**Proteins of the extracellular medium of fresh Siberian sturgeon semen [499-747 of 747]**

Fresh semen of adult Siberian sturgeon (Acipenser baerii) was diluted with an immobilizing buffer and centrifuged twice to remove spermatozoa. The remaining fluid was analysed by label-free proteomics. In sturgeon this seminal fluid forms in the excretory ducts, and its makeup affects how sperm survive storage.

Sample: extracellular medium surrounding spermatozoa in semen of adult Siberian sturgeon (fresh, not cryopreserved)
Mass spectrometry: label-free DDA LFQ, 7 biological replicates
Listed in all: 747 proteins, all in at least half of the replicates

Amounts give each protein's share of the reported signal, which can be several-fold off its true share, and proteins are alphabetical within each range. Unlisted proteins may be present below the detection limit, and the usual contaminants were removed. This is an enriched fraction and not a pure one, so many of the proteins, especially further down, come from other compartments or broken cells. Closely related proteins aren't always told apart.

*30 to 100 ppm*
gene_or_accession	description
AAO26196.1	cytosolic malate dehydrogenase
CAB44568.1	immunoglobulin light chain, partial
CAB44570.1	immunoglobulin light chain, partial
CAB44623.1	immunoglobulin light chain, partial
KAK1153594.1	macrophage-capping protein-like
KAK1155225.1	complement factor B
KAK1160523.1	60 kDa lysophospholipase isoform X2
KAK1161065.1	macrophage colony-stimulating factor 1 receptor isoform X4
KAK1163727.1	tektin-3
KAK1165431.1	sulfhydryl oxidase 1
KAK1166090.1	dipeptidyl peptidase 4-like
KAK1166941.1	carboxypeptidase A1-like
KAK1169244.1	T-complex protein 1 subunit beta
KAK1171276.1	T-complex protein 1 subunit delta
KAK1171587.1	acid sphingomyelinase-like phosphodiesterase 3a
KAK1176136.1	thioredoxin-like protein 1
RXM27087.1	Complement C1s subcomponent, partial
RXM27423.1	Ceruloplasmin
RXM29353.1	Xaa-Pro aminopeptidase 1
RXM29871.1	Protein FAM151A
RXM31058.1	hypothetical protein EOD39_7315
RXM31201.1	Olfactomedin-4
RXM31523.1	hypothetical protein EOD39_6890
RXM31612.1	Vacuolar protein sorting-associated protein 35
RXM32059.1	Contactin-1
RXM33127.1	Collagen alpha-1(XXI) chain
RXM34861.1	Peptidyl-prolyl cis-trans isomerase FKBP4
RXM37171.1	WD repeat-containing protein 92
RXM37386.1	Dynein heavy chain 17, axonemal
RXM91487.1	Gamma-interferon-inducible lysosomal thiol reductase
RXM91851.1	Platelet glycoprotein Ib alpha chain
RXM93729.1	Thioredoxin reductase 3
RXM94338.1	Ran-binding protein 3
RXM97363.1	Peptidyl-prolyl cis-trans isomerase B
RXM97442.1	Mitochondria-eating protein
RXM97736.1	Ester hydrolase C11orf54-like
RXM98141.1	Maltase-glucoamylase, intestinal
RXM98841.1	Receptor-type tyrosine-protein phosphatase mu
RXM99469.1	Matrix metalloproteinase-9
RXN01118.1	Aspartyl aminopeptidase
RXN01950.1	Sodium/hydrogen exchanger 10, partial
XP_033848849.3	leukocyte elastase inhibitor-like isoform X2
XP_033849340.1	ATP-dependent 6-phosphofructokinase, platelet type-like isoform X9
XP_033849714.3	high affinity cAMP-specific 3,5-cyclic phosphodiesterase 7A-like isoform X3
XP_033852595.1	flavin reductase (NADPH)-like
XP_033854252.2	GDP-L-fucose synthase-like
XP_033854356.1	cathelicidin-2-like
XP_033855274.1	sperm-associated antigen 6 isoform X1
XP_033855477.3	elongation factor 1-delta isoform X5
XP_033855504.2	speriolin-like protein
XP_033857101.3	vascular cell adhesion protein 1
XP_033859112.1	fumarate hydratase, mitochondrial
XP_033859180.1	lactoylglutathione lyase
XP_033859312.1	prolyl endopeptidase-like
XP_033859629.1	protein-L-isoaspartate(D-aspartate) O-methyltransferase isoform X1
XP_033860543.3	glycine N-methyltransferase-like
XP_033862965.2	glutamate--cysteine ligase regulatory subunit-like
XP_033863088.3	ubiquitin-like modifier-activating enzyme 1
XP_033865098.1	potassium/sodium hyperpolarization-activated cyclic nucleotide-gated channel 1-like
XP_033865517.3	riboflavin-binding protein-like
XP_033866484.2	omega-amidase NIT2
XP_033866864.1	uncharacterized protein zgc:172121 isoform X1
XP_033867078.1	S-formylglutathione hydrolase isoform X2
XP_033869751.3	glycerophosphocholine cholinephosphodiesterase ENPP6-like
XP_033870857.2	annexin A5 isoform X2
XP_033872933.1	NADP-dependent malic enzyme
XP_033872990.1	aldose 1-epimerase
XP_033873411.1	T-complex protein 1 subunit alpha-like
XP_033874388.2	dynein axonemal heavy chain 8-like
XP_033874538.3	superoxide dismutase
XP_033877893.1	collagen, type XI, alpha 1a isoform X3
XP_033879786.3	4-trimethylaminobutyraldehyde dehydrogenase A
XP_033880315.3	uncharacterized protein LOC117414660 isoform X1
XP_033880428.1	inorganic pyrophosphatase-like
XP_033880480.1	glutathione S-transferase omega-1-like
XP_033881901.1	F-box only protein 50
XP_033884328.2	complement component C8 alpha chain
XP_033884346.1	adiponectin-like
XP_033884943.1	THAP domain-containing protein 4 isoform X4
XP_033886756.3	insulin-like growth factor-binding protein complex acid labile subunit
XP_033886895.1	adenosine kinase-like isoform X2
XP_033887260.3	vasorin
XP_033888485.3	dihydrolipoyl dehydrogenase, mitochondrial-like
XP_033888490.3	leukotriene A-4 hydrolase-like
XP_033889903.2	alcohol dehydrogenase class-3
XP_033891759.1	T-complex protein 1 subunit eta-like
XP_033891916.1	asparagine--tRNA ligase, cytoplasmic-like
XP_033893512.1	natterin-3-like
XP_033896677.3	72 kDa type IV collagenase-like
XP_033896807.1	soluble calcium-activated nucleotidase 1 isoform X3
XP_033897244.1	coactosin-like protein
XP_033899327.1	putative methyltransferase DDB_G0268948
XP_033902180.3	aminopeptidase B
XP_033902308.1	complement C1q-like protein 4
XP_033905208.3	apoptosis-inducing factor 3-like isoform X1
XP_033908194.3	tektin-4
XP_033908714.1	parvalbumin alpha-like
XP_033911485.1	ATP-citrate synthase isoform X2
XP_033911902.3	peptidase inhibitor 16-like
XP_033914366.1	complement C1q-like protein 2
XP_033914493.1	T-complex protein 1 subunit epsilon-like
XP_034763952.1	peptidyl-prolyl cis-trans isomerase FKBP1A
XP_034764728.1	fatty acid-binding protein 10-A, liver basic-like isoform X1
XP_034766985.1	glutathione S-transferase Mu 3-like
XP_034767716.1	myeloid-derived growth factor-like
XP_034769712.2	MYG1 exonuclease-like
XP_034774524.1	ubiquitin thioesterase OTUB1-like
XP_034775977.1	adenosine 5-monophosphoramidase HINT1-like
XP_034777478.2	cysteine-rich venom protein TEL1-like, partial
XP_034782488.1	rho GDP-dissociation inhibitor 2-like isoform X2
XP_058841248.1	cytosolic purine 5-nucleotidase-like isoform X1
XP_058842448.1	nuclear pore complex protein Nup205 isoform X3
XP_058842784.1	complement C5-like isoform X3
XP_058843144.1	proteasome subunit beta type-7-like isoform X2
XP_058844332.1	hepatocyte growth factor-like protein isoform X2
XP_058844345.1	protein ABHD14A-like isoform X3
XP_058844614.1	glutaredoxin-1-like
XP_058846355.1	glia-derived nexin isoform X1
XP_058846630.1	proteasome inhibitor PI31 subunit-like
XP_058847214.1	alpha-actinin-1 isoform X3
XP_058847433.1	C-1-tetrahydrofolate synthase, cytoplasmic-like isoform X3
XP_058847767.1	alpha-1-antiproteinase-like
XP_058847799.1	tetratricopeptide repeat protein 8-like isoform X3
XP_058848261.1	beta-2-glycoprotein 1-like
XP_058848649.1	26S proteasome non-ATPase regulatory subunit 7-like
XP_058848690.1	cadherin-5-like
XP_058848797.1	cholesteryl ester transfer protein
XP_058849817.1	UV excision repair protein RAD23 homolog B-like
XP_058850976.1	mannose-6-phosphate isomerase isoform X2
XP_058851958.1	uncharacterized protein si:ch211-183d21.1
XP_058853032.1	transforming growth factor-beta-induced protein ig-h3-like
XP_058853903.1	glyoxalase domain-containing protein 4-like
XP_058854512.1	Bardet-Biedl syndrome 4 protein-like
XP_058855101.1	semaphorin-4B-like
XP_058855207.1	aminopeptidase N-like isoform X1
XP_058855661.1	receptor-type tyrosine-protein phosphatase gamma-like isoform X2
XP_058856041.1	acylamino-acid-releasing enzyme-like
XP_058856044.1	cAMP-dependent protein kinase type II-alpha regulatory subunit-like
XP_058856203.1	aminoacylase-1A-like isoform X1
XP_058856865.1	moesin isoform X1
XP_058858012.1	alkaline phosphatase-like isoform X2
XP_058858086.1	basement membrane-specific heparan sulfate proteoglycan core protein
XP_058859320.1	anthrax toxin receptor 2-like isoform X2
XP_058859446.1	probable aminopeptidase NPEPL1
XP_058859773.1	attractin-like isoform X3
XP_058859936.1	26S proteasome non-ATPase regulatory subunit 13-like isoform X1
XP_058860601.1	acidic mammalian chitinase-like isoform X2
XP_058861078.1	AMP deaminase 2 isoform X3
XP_058862073.1	T-complex protein 1 subunit gamma
XP_058862462.1	phosphopentomutase-like isoform X1
XP_058862463.1	fructose-1,6-bisphosphatase 1-like isoform X1
XP_058862561.1	zona pellucida-binding protein 2-like
XP_058862975.1	lysosomal alpha-mannosidase
XP_058863061.1	N-acetylmuramoyl-L-alanine amidase-like isoform X2
XP_058864161.1	6-phosphogluconolactonase-like
XP_058864570.1	dihydropyrimidinase-related protein 2 isoform X1
XP_058864773.1	chloride intracellular channel protein 1-like
XP_058864892.1	complement component C6 isoform X1
XP_058865064.1	deoxyribonuclease-2-alpha-like
XP_058866818.1	flotillin-1 isoform X1
XP_058866829.1	fish-egg lectin-like
XP_058866844.1	serine/threonine-protein phosphatase 2A 65 kDa regulatory subunit A alpha isoform
XP_058867059.1	H-2 class I histocompatibility antigen, Q9 alpha chain-like
XP_058867270.1	uncharacterized protein LOC131709168
XP_058868098.1	Bardet-Biedl syndrome 1 protein homolog
XP_058868888.1	acidic amino acid decarboxylase GADL1-like isoform X1
XP_058869021.1	collagen alpha-6(VI) chain-like
XP_058869567.1	V-type proton ATPase subunit B, brain isoform
XP_058869916.1	procathepsin L-like
XP_058870220.1	cartilage oligomeric matrix protein-like
XP_058871232.1	thimet oligopeptidase-like isoform X2
XP_058872005.1	dipeptidyl peptidase 3
XP_058872366.1	uncharacterized protein LOC117967994
XP_058873455.1	antigen WC1.1-like
XP_058874430.1	C-type mannose receptor 2-like
XP_058874761.1	glycine--tRNA ligase
XP_058874851.1	signal-regulatory protein beta-2-like isoform X2
XP_058876034.1	tektin-2
XP_058876172.1	F-actin-capping protein subunit beta isoform X2
XP_058876551.1	protein CutA homolog isoform X3
XP_058876696.1	tyrosine-protein phosphatase non-receptor type substrate 1-like isoform X1
XP_058877109.1	thymus-specific serine protease
XP_058877153.1	galectin-1-like isoform X2
XP_058877200.1	EH domain-containing protein 1-like
XP_058878239.1	adenosine 5-monophosphoramidase HINT1-like
XP_058878607.1	serpin B6-like
XP_058879428.1	thioredoxin domain-containing protein 6-like
XP_058881463.1	exportin-1 isoform X1
XP_058881798.1	doublecortin domain-containing protein 2 isoform X3
XP_058882581.1	alpha-actinin-4 isoform X2
XP_058882603.1	tyrosine-protein kinase receptor UFO isoform X1
XP_058883189.1	protein FAM3C-like isoform X3
XP_058883640.1	nothepsin isoform X1
XP_058883963.1	adiponectin-like
XP_058885444.1	protein XRP2-like
XP_058886306.1	ADP-ribosylation factor-like protein 6 isoform X2
XP_058886989.1	dnaJ homolog subfamily B member 13-like
XP_058887574.1	receptor-type tyrosine-protein phosphatase F-like isoform X3
XP_058887879.1	beta-1,4-galactosyltransferase 1-like isoform X2
XP_058887981.1	tubulin alpha-1A chain-like isoform X2
XP_058891207.1	myocilin-like

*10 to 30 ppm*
id	description
KAK1152876.1	von Willebrand factor A domain-containing protein 5A-like
KAK1168943.1	26S proteasome regulatory subunit 7-like
KAK1169256.1	hypothetical protein AOXY_G10229
KAK1171420.1	heat shock protein HSP 90-beta
KAK1171516.1	ezrin-like isoform X1
KAK1173964.1	cadherin-10-like
KAK1174799.1	multifunctional protein ADE2 isoform X1
RXM31420.1	hypothetical protein EOD39_6997
RXM91722.1	Trans-L-3-hydroxyproline dehydratase
XP_033849557.2	outer dynein arm-docking complex subunit 2-like
XP_033857964.1	elongation factor 2b
XP_033863650.3	D-3-phosphoglycerate dehydrogenase-like
XP_033879761.1	mimecan-like
XP_033883978.3	vascular cell adhesion protein 1-like
XP_033884691.1	26S proteasome non-ATPase regulatory subunit 1
XP_033887617.1	hemoglobin subunit rho-like
XP_033890412.2	dehydrogenase/reductase SDR family member 6
XP_033891403.1	cytoplasmic aconitate hydratase
XP_033897142.2	protein disulfide-isomerase isoform X2
XP_033898450.3	leucine-rich repeat-containing protein 23
XP_033899086.3	exportin-2 isoform X2
XP_033909429.1	proteasome subunit alpha type-1
XP_033911129.1	NSFL1 cofactor p47-like
XP_033913112.1	26S proteasome non-ATPase regulatory subunit 3
XP_033914040.1	radial spoke head protein 6 homolog A-like
XP_034760845.2	carbonic anhydrase 6-like isoform X1
XP_034764945.1	argininosuccinate synthase-like
XP_034779548.2	peroxiredoxin-4-like isoform X1
XP_058844569.1	arylsulfatase B-like
XP_058849402.1	phosphopantothenate--cysteine ligase-like
XP_058851510.1	isocitrate dehydrogenase
XP_058854808.1	sorbitol dehydrogenase-like isoform X1
XP_058855853.1	transketolase-like
XP_058857093.1	carboxypeptidase D-like
XP_058857632.1	AP-2 complex subunit beta isoform X4
XP_058858618.1	E3 ubiquitin-protein ligase UBR4 isoform X1
XP_058861255.1	delta-aminolevulinic acid dehydratase-like isoform X3
XP_058865269.1	26S proteasome regulatory subunit 6B
XP_058865540.1	hypoxia up-regulated protein 1-like
XP_058870893.1	calreticulin
XP_058878371.1	alpha-aminoadipic semialdehyde dehydrogenase-like
XP_058888202.1	dual specificity calcium/calmodulin-dependent 3,5-cyclic nucleotide phosphodiesterase 1A-like isoform X4

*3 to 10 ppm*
id	protein_name
XP_033899507.1	60 kDa heat shock protein, mitochondrial
XP_034775518.2	T-complex protein 1 subunit theta-like
XP_058849485.1	ubiquitin carboxyl-terminal hydrolase 5 isoform X3
XP_058850378.1	acetyl-CoA carboxylase-like isoform X1
XP_058882399.1	2-oxoglutarate dehydrogenase-like, mitochondrial
XP_058885436.1	trifunctional purine biosynthetic protein adenosine-3-like isoform X2